**PLEOSDRAFT_1095962 Succinate--CoA ligase in Pleurotus ostreatus [A0A067P286]**

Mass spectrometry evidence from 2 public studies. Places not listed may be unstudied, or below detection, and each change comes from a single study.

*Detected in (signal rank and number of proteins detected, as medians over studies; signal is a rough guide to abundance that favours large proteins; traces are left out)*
- cultured cells  #560 of 3500 (2 studies, 300 to 830)

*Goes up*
- Pleurotus ostreatus mycelium grown in submerged culture; xylose only vs glucose only as carbon source: 2x (n=2)
- Pleurotus ostreatus mycelium grown in submerged culture; 70% glucose/30% xylose vs glucose only as carbon source: 1.7x (n=2)
- Pleurotus ostreatus mycelium grown in submerged culture; 30% glucose/70% xylose vs glucose only as carbon source: 1.8x (n=2)